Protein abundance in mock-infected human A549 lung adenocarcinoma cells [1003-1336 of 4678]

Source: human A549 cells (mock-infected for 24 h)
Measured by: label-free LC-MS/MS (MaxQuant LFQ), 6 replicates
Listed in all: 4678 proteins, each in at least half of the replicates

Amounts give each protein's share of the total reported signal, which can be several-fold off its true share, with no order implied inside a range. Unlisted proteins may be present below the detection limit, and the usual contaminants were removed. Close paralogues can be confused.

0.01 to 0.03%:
gene	name
ABR	Active breakpoint cluster region-related protein
ACADM	Medium-chain specific acyl-CoA dehydrogenase, mitochondrial
ACAT2	Acetyl-CoA acetyltransferase, cytosolic
ACOT1	Acyl-coenzyme A thioesterase 1
ADI1	Acireductone dioxygenase
ADISSP	Adipose-secreted signaling protein
AFG3L2	Mitochondrial inner membrane m-AAA protease component AFG3L2
AGFG1	Arf-GAP domain and FG repeat-containing protein 1
AIDA	Axin interactor, dorsalization-associated protein
AIMP1	Aminoacyl tRNA synthase complex-interacting multifunctional protein 1
AIMP2	Aminoacyl tRNA synthase complex-interacting multifunctional protein 2
AK1	Adenylate kinase isoenzyme 1
AK3	GTP:AMP phosphotransferase AK3, mitochondrial
ALCAM	CD166 antigen
ALDH16A1	Aldehyde dehydrogenase family 16 member A1
ANKFY1	Rabankyrin-5
AP1M1	AP-1 complex subunit mu-1
AP2A2	AP-2 complex subunit alpha-2
AP3D1	AP-3 complex subunit delta-1
APEH	Acylamino-acid-releasing enzyme
ARHGEF1	Rho guanine nucleotide exchange factor 1
ARPC5	Actin-related protein 2/3 complex subunit 5
ATAD3A	ATPase family AAA domain-containing protein 3A
ATP5ME	ATP synthase F(0) complex subunit e, mitochondrial
ATP6V1B2	V-type proton ATPase subunit B, brain isoform
BAIAP2L1	BAR/IMD domain-containing adapter protein 2-like 1
BEND5	BEN domain-containing protein 5
BLMH	Bleomycin hydrolase
BLVRA	Biliverdin reductase A
BMS1	Ribosome biogenesis protein BMS1 homolog
BOLA2	BolA-like protein 2
CAPZA2	F-actin-capping protein subunit alpha-2
CAT	Catalase
CAV1	Caveolin-1
CBR3	Carbonyl reductase [NADPH] 3
CBX5	Chromobox protein homolog 5
CCDC124	Coiled-coil domain-containing protein 124
CCDC6	Coiled-coil domain-containing protein 6
CD109	CD109 antigen
CDC5L	Cell division cycle 5-like protein
CDV3	Protein CDV3 homolog
CEBPZ	CCAAT/enhancer-binding protein zeta
CHCHD3	MICOS complex subunit MIC19
CHMP4B	Charged multivesicular body protein 4b
CIAPIN1	Anamorsin
CKS2	Cyclin-dependent kinases regulatory subunit 2
CLIC4	Chloride intracellular channel protein 4
CLINT1	Clathrin interactor 1
CLPX	ATP-dependent clpX-like chaperone, mitochondrial
CMPK1	UMP-CMP kinase
CNN3	Calponin-3
CNPY2	Protein canopy homolog 2
CNTN1	Contactin-1
COPS3	COP9 signalosome complex subunit 3
COPS5	COP9 signalosome complex subunit 5
COPZ1	Coatomer subunit zeta-1
CORO1B	Coronin-1B
CPLX2	Complexin-2
CSNK1A1	Casein kinase I isoform alpha
CSNK2A2	Casein kinase II subunit alpha'
CSRP1	Cysteine and glycine-rich protein 1
CTNNB1	Catenin beta-1
CUL3	Cullin-3
CUL4B	Cullin-4B
CYB5A	Cytochrome b5
CYB5B	Cytochrome b5 type B
CYRIB	CYFIP-related Rac1 interactor B
DAP3	Small ribosomal subunit protein mS29
DBN1	Drebrin
DBNL	Drebrin-like protein
DDX54	ATP-dependent RNA helicase DDX54
DDX56	Probable ATP-dependent RNA helicase DDX56
DECR1	2,4-dienoyl-CoA reductase [(3E)-enoyl-CoA-producing], mitochondrial
DERA	Deoxyribose-phosphate aldolase
DHX29	ATP-dependent RNA helicase DHX29
DHX30	ATP-dependent RNA helicase DHX30
DIS3	Exosome complex exonuclease RRP44
DNAJC8	DnaJ homolog subfamily C member 8
DNAJC9	DnaJ homolog subfamily C member 9
DNMT1	DNA (cytosine-5)-methyltransferase 1
DPY30	Protein dpy-30 homolog
DRG1	Developmentally-regulated GTP-binding protein 1
DSG2	Desmoglein-2
DUSP3	Dual specificity protein phosphatase 3
DYNC1I2	Cytoplasmic dynein 1 intermediate chain 2
DYNC1LI2	Cytoplasmic dynein 1 light intermediate chain 2
EBNA1BP2	Probable rRNA-processing protein EBP2
ECI1	Enoyl-CoA delta isomerase 1, mitochondrial
EDC4	Enhancer of mRNA-decapping protein 4
EEA1	Early endosome antigen 1
EIF1/EIF1B	Eukaryotic translation initiation factor 1
EIF1AX/EIF1AY	Eukaryotic translation initiation factor 1A, X-chromosomal
EIF4E	Eukaryotic translation initiation factor 4E
ELP1	Elongator complex protein 1
EMD	Emerin
EMG1	Ribosomal RNA small subunit methyltransferase NEP1
ENAH	Protein enabled homolog
ENSA	Alpha-endosulfine
EPB41L1	Band 4.1-like protein 1
EPS8L2	Epidermal growth factor receptor kinase substrate 8-like protein 2
ERGIC1	Endoplasmic reticulum-Golgi intermediate compartment protein 1
ERLIN1	Erlin-1
EXOSC10	Exosome complex component 10
FAM107B	Protein FAM107B
FDPS	Farnesyl pyrophosphate synthase
FERMT2	Fermitin family homolog 2
FLOT1	Flotillin-1
FLOT2	Flotillin-2
FTSJ3	pre-rRNA 2'-O-ribose RNA methyltransferase FTSJ3
FXR1	RNA-binding protein FXR1
GALK1	Galactokinase
GATC	Glutamyl-tRNA(Gln) amidotransferase subunit C, mitochondrial
GBE1	1,4-alpha-glucan-branching enzyme
GDI1	Rab GDP dissociation inhibitor alpha
GNAI3	Guanine nucleotide-binding protein G(i) subunit alpha-3
GNAS	Guanine nucleotide-binding protein G(s) subunit alpha isoforms short
GRB2	Growth factor receptor-bound protein 2
GRSF1	G-rich sequence factor 1
GRWD1	Glutamate-rich WD repeat-containing protein 1
GSTK1	Glutathione S-transferase kappa 1
H1-0	Histone H1.0
H1-10	Histone H1.10
HADH	Hydroxyacyl-coenzyme A dehydrogenase, mitochondrial
HAT1	Histone acetyltransferase type B catalytic subunit
HDAC7	Histone deacetylase 7
HERC2	E3 ubiquitin-protein ligase HERC2
HEXIM1	Protein HEXIM1
HGS	Hepatocyte growth factor-regulated tyrosine kinase substrate
HIBADH	3-hydroxyisobutyrate dehydrogenase, mitochondrial
HKDC1	Hexokinase HKDC1
HNRNPH2	Heterogeneous nuclear ribonucleoprotein H2
HPGD	15-hydroxyprostaglandin dehydrogenase [NAD(+)]
HSDL2	Hydroxysteroid dehydrogenase-like protein 2
HSPBP1	Hsp70-binding protein 1
IKBIP	Inhibitor of nuclear factor kappa-B kinase-interacting protein
ILK	Scaffold protein ILK
IPO9	Importin-9
ITGAV	Integrin alpha-V
ITGB6	Integrin beta-6
JUP	Junction plakoglobin
KIF4A	Chromosome-associated kinesin KIF4A
KLC1	Kinesin light chain 1
KPNA3	Importin subunit alpha-4
KRT19	Keratin, type I cytoskeletal 19
LACTB	Serine beta-lactamase-like protein LACTB, mitochondrial
LIG1	DNA ligase 1
LMAN1	Protein ERGIC-53
LMF1	Lipase maturation factor 1
LSM2	U6 snRNA-associated Sm-like protein LSm2
LUC7L3	Luc7-like protein 3
MAGED2	Melanoma-associated antigen D2
MAGOHB	Protein mago nashi homolog 2
MAPK1	Mitogen-activated protein kinase 1
MCTS1	Malignant T-cell-amplified sequence 1
ME2	NAD-dependent malic enzyme, mitochondrial
METAP2	Methionine aminopeptidase 2
MLEC	Malectin
MOB1A	MOB kinase activator 1A
MPST	3-mercaptopyruvate sulfurtransferase
MRPS22	Small ribosomal subunit protein mS22
MRPS23	Small ribosomal subunit protein mS23
MRPS27	Small ribosomal subunit protein mS27
MRTO4	mRNA turnover protein 4 homolog
MT-CO2	Cytochrome c oxidase subunit 2
MTA2	Metastasis-associated protein MTA2
MTDH	Protein LYRIC
MTHFD1L	Monofunctional C1-tetrahydrofolate synthase, mitochondrial
MTHFD2	Bifunctional methylenetetrahydrofolate dehydrogenase/cyclohydrolase, mitochondrial
MTUS1	Microtubule-associated tumor suppressor 1
MYG1	MYG1 exonuclease
NANS	N-acetylneuraminate-9-phosphate synthase
NCAPG	Condensin complex subunit 3
NCAPH	Condensin complex subunit 2
NCEH1	Neutral cholesterol ester hydrolase 1
NCKAP1	Nck-associated protein 1
NDUFA10	NADH dehydrogenase [ubiquinone] 1 alpha subcomplex subunit 10, mitochondrial
NDUFA13	NADH dehydrogenase [ubiquinone] 1 alpha subcomplex subunit 13
NDUFA5	NADH dehydrogenase [ubiquinone] 1 alpha subcomplex subunit 5
NDUFA6	NADH dehydrogenase [ubiquinone] 1 alpha subcomplex subunit 6
NDUFA9	NADH dehydrogenase [ubiquinone] 1 alpha subcomplex subunit 9, mitochondrial
NDUFB10	NADH dehydrogenase [ubiquinone] 1 beta subcomplex subunit 10
NDUFS2	NADH dehydrogenase [ubiquinone] iron-sulfur protein 2, mitochondrial
NDUFS3	NADH dehydrogenase [ubiquinone] iron-sulfur protein 3, mitochondrial
NIP7	60S ribosome subunit biogenesis protein NIP7 homolog
NIPSNAP1	Protein NipSnap homolog 1
NIT2	Omega-amidase NIT2
NLRP2	NACHT, LRR and PYD domains-containing protein 2
NOC3L	Nucleolar complex protein 3 homolog
NOC4L	Nucleolar complex protein 4 homolog
NPLOC4	Nuclear protein localization protein 4 homolog
NRCAM	Neuronal cell adhesion molecule
NRDC	Nardilysin
NUP107	Nuclear pore complex protein Nup107
NUP153	Nuclear pore complex protein Nup153
NUP98	Nuclear pore complex protein Nup98-Nup96
OAS3	2'-5'-oligoadenylate synthase 3
OGT	UDP-N-acetylglucosamine--peptide N-acetylglucosaminyltransferase 110 kDa subunit
OPA1	Dynamin-like GTPase OPA1, mitochondrial
PACSIN2	Protein kinase C and casein kinase substrate in neurons protein 2
PARN	Poly(A)-specific ribonuclease PARN
PBK	Lymphokine-activated killer T-cell-originated protein kinase
PDAP1	28 kDa heat- and acid-stable phosphoprotein
PDCD6	Programmed cell death protein 6
PFDN1	Prefoldin subunit 1
PFDN2	Prefoldin subunit 2
PFDN5	Prefoldin subunit 5
PFKL	ATP-dependent 6-phosphofructokinase, liver type
PHPT1	14 kDa phosphohistidine phosphatase
PLA2G4A	Cytosolic phospholipase A2
PLAA	Phospholipase A-2-activating protein
PLRG1	Pleiotropic regulator 1
PLS1	Plastin-1
PNPO	Pyridoxine-5'-phosphate oxidase
POFUT1	GDP-fucose protein O-fucosyltransferase 1
POLD1	DNA polymerase delta catalytic subunit
POLR1A	DNA-directed RNA polymerase I subunit RPA1
POP1	Ribonucleases P/MRP protein subunit POP1
PPP1CA	Serine/threonine-protein phosphatase PP1-alpha catalytic subunit
PPP1R12A	Protein phosphatase 1 regulatory subunit 12A
PPP2R2A	Serine/threonine-protein phosphatase 2A 55 kDa regulatory subunit B alpha isoform
PPP5C	Serine/threonine-protein phosphatase 5
PRKAR1A	cAMP-dependent protein kinase type I-alpha regulatory subunit
PRKAR2A	cAMP-dependent protein kinase type II-alpha regulatory subunit
PRMT3	Protein arginine N-methyltransferase 3
PRPSAP2	Phosphoribosyl pyrophosphate synthase-associated protein 2
PSMD4	26S proteasome non-ATPase regulatory subunit 4
PSMD9	26S proteasome non-ATPase regulatory subunit 9
PSPC1	Paraspeckle component 1
PSPH	Phosphoserine phosphatase
PTGES3	Prostaglandin E synthase 3
PTPA	Serine/threonine-protein phosphatase 2A activator
PTPN11	Tyrosine-protein phosphatase non-receptor type 11
PUS7	Pseudouridylate synthase 7 homolog
RAB3GAP2	Rab3 GTPase-activating protein non-catalytic subunit
RAD23B	UV excision repair protein RAD23 homolog B
RAE1	mRNA export factor RAE1
RANBP1	Ran-specific GTPase-activating protein
RBM25	RNA-binding protein 25
RBM28	RNA-binding protein 28
RDH11	Retinol dehydrogenase 11
RFC2	Replication factor C subunit 2
RIF1	Telomere-associated protein RIF1
RNGTT	mRNA-capping enzyme
RO60	RNA-binding protein RO60
RPL30	Large ribosomal subunit protein eL30
RPL7L1	Ribosomal protein uL30-like
RPS27L	Ribosomal protein eS27-like
RRM2	Ribonucleoside-diphosphate reductase subunit M2
RRS1	Ribosome biogenesis regulatory protein homolog
S100A13	Protein S100-A13
SAMM50	Sorting and assembly machinery component 50 homolog
SAR1A	Small COPII coat GTPase SAR1A
SARS1	Serine--tRNA ligase, cytoplasmic
SARS2	Serine--tRNA ligase, mitochondrial
SART3	Spliceosome associated factor 3, U4/U6 recycling protein
SBDS	Ribosome maturation protein SBDS
SDHB	Succinate dehydrogenase [ubiquinone] iron-sulfur subunit, mitochondrial
SEC23A	Protein transport protein Sec23A
SEC24C	Protein transport protein Sec24C
SF3A2	Splicing factor 3A subunit 2
SF3B4	Splicing factor 3B subunit 4
SGPL1	Sphingosine-1-phosphate lyase 1
SKIC8	Superkiller complex protein 8
SKP1	S-phase kinase-associated protein 1
SLC12A2	Solute carrier family 12 member 2
SLC25A24	Mitochondrial adenyl nucleotide antiporter SLC25A24
SLTM	SAFB-like transcription modulator
SMAP	Small acidic protein
SNRNP40	U5 small nuclear ribonucleoprotein 40 kDa protein
SNRPB2	U2 small nuclear ribonucleoprotein B''
SNU13	NHP2-like protein 1
SNW1	SNW domain-containing protein 1
SNX12	Sorting nexin-12
SNX3	Sorting nexin-3
SNX5	Sorting nexin-5
SNX6	Sorting nexin-6
SORD	Sorbitol dehydrogenase
SPCS2	Signal peptidase complex subunit 2
SPR	Sepiapterin reductase
SPTLC1	Serine palmitoyltransferase 1
SRSF10	Serine/arginine-rich splicing factor 10
SRSF11	Serine/arginine-rich splicing factor 11
SRXN1	Sulfiredoxin-1
SSR4	Translocon-associated protein subunit delta
STAU1	Double-stranded RNA-binding protein Staufen homolog 1
STOM	Stomatin
SUMO1	Small ubiquitin-related modifier 1
SUPT6H	Transcription elongation factor SPT6
SYAP1	Synapse-associated protein 1
SYMPK	Symplekin
TBCE	Tubulin-specific chaperone E
TECR	Very-long-chain enoyl-CoA reductase
TES	Testin
TFAM	Transcription factor A, mitochondrial
THOC2	THO complex subunit 2
TKFC	Triokinase/FMN cyclase
TMED9	Transmembrane emp24 domain-containing protein 9
TMEM43	Transmembrane protein 43
TNKS1BP1	182 kDa tankyrase-1-binding protein
TOMM40	Mitochondrial import receptor subunit TOM40 homolog
TOR1AIP1	Torsin-1A-interacting protein 1
TPP2	Tripeptidyl-peptidase 2
TRIP13	Pachytene checkpoint protein 2 homolog
TSFM	Elongation factor Ts, mitochondrial
TSNAX	Translin-associated protein X
TSR1	Pre-rRNA-processing protein TSR1 homolog
TST	Thiosulfate sulfurtransferase
TUBA4A	Tubulin alpha-4A chain
TUBB6	Tubulin beta-6 chain
TWF2	Twinfilin-2
TXLNA	Alpha-taxilin
TXNL1	Thioredoxin-like protein 1
U2SURP	U2 snRNP-associated SURP motif-containing protein
UBE2V1	Ubiquitin-conjugating enzyme E2 variant 1
UBE2Z	Ubiquitin-conjugating enzyme E2 Z
UBLCP1	Ubiquitin-like domain-containing CTD phosphatase 1
UFD1	Ubiquitin recognition factor in ER-associated degradation protein 1
UNC45A	Protein unc-45 homolog A
UQCRQ	Cytochrome b-c1 complex subunit 8
USP39	Ubiquitin carboxyl-terminal hydrolase 39
UTP14A	U3 small nucleolar RNA-associated protein 14 homolog A
UTP15	U3 small nucleolar RNA-associated protein 15 homolog
UTP20	Small subunit processome component 20 homolog
UTP4	U3 small nucleolar RNA-associated protein 4 homolog
UTRN	Utrophin
VAPB	Vesicle-associated membrane protein-associated protein B/C
VDAC3	Non-selective voltage-gated ion channel VDAC3
VPS13C	Intermembrane lipid transfer protein VPS13C
WDR12	Ribosome biogenesis protein WDR12
WDR43	WD repeat-containing protein 43
YBX3	Y-box-binding protein 3
YTHDF3	YTH domain-containing family protein 3
ZFR	Zinc finger RNA-binding protein
ZMPSTE24	CAAX prenyl protease 1 homolog